Title: Oryza sativa OsJ_23024, GYF domain-containing protein

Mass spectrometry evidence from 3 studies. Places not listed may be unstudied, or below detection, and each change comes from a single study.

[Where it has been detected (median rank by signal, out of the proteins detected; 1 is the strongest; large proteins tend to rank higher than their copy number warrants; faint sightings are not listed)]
* cultured cells: #920 of 1900 (1 study)
* seed: #1800 of 6000 (1 study)
* leaf: #3200 of 7700 (2 studies, 3200 to 3300)

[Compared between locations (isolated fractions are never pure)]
* seed vs leaf — Oryza sativa — 2.1× higher (n=3)